# Arabidopsis thaliana Cytosolic sulfotransferase 18 (SOT18)

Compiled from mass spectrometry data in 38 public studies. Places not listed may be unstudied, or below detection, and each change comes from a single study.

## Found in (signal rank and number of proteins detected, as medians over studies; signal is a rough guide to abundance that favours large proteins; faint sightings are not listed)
- whole plant — #750 of 4600 (4 studies, 430 to 2300)
- root — #1500 of 5700 (6 studies, 520 to 4300)
- leaf — #1100 of 2900 (10 studies, middle half 830 to 1200)
- rosette — #1300 of 2500 (3 studies, 500 to 1500)
- seedling — #1700 of 4700 (11 studies, middle half 1200 to 2000)
- shoot — #1700 of 4400 (5 studies, 920 to 3600)

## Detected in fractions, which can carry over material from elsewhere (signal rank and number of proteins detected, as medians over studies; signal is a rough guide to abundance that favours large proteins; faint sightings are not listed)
- chloroplasts — #460 of 3700 (1 study)

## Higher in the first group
- leaves of 5-week-old Arabidopsis thaliana Col-0 plants; 8 h high light vs normal light: 1.9-fold (n=4)
- axenic Arabidopsis thaliana seedlings grown in vitro for 24 days; chs5 mutant vs Col-0 wild type, both mock-inoculated: 3-fold (n=3)

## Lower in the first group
- leaves of 28-day-old Arabidopsis thaliana plants; pNHP2 line vs wild type: 1.7-fold (n=3)
- whole seedlings of Arabidopsis thaliana Col-0 grown 3 days in the dark; 12 h white light vs 0 h (etiolated): 5.4-fold (n=3)
- seedlings of Arabidopsis thaliana Col-0; 150 mM NaCl for 2 days vs untreated, in Col-0: 1.8-fold (n=3)
- Arabidopsis thaliana Col-0 plants; carbon starvation vs control with carbon: 1.5-fold (n=4)

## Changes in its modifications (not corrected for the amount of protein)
- K24 ubiquitination (K-ε-GG) (Q9C9C9): 10-day-old Arabidopsis thaliana seedlings; dexamethasone (10 µM, 6 h, VND7 induction) vs mock, in VND7-VP16-GR line: quantified only in VND7 mock (n=4)